**Plasmodium falciparum Methyltransferase, putative (PF3D7_1455200)**

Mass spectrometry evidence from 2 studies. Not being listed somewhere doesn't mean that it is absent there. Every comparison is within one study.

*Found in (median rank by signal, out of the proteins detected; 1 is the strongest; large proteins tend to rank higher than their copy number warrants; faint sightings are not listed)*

cultured cells (Plasmodium falciparum with Homo sapiens) | rank 1500 of 2500 (1 study)

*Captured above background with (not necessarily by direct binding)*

streptavidin pull-downs from Plasmodium falciparum PfPhIL1-BirA-GFP blood-stage parasites vs streptavidin pull-downs from Plasmodium falciparum 3D7 blood-stage parasites; PhIL1-BirA-GFP with biotin vs wild-type 3D7 with biotin: 10× (n=2)
streptavidin pull-downs from Plasmodium falciparum PfPhIL1-BirA-GFP blood-stage parasites, biotinylated peptide eluate vs streptavidin pull-downs from Plasmodium falciparum 3D7 blood-stage parasites, biotinylated peptide eluate; PhIL1-BirA-GFP with biotin vs wild-type 3D7 with biotin: 8.1× (n=2)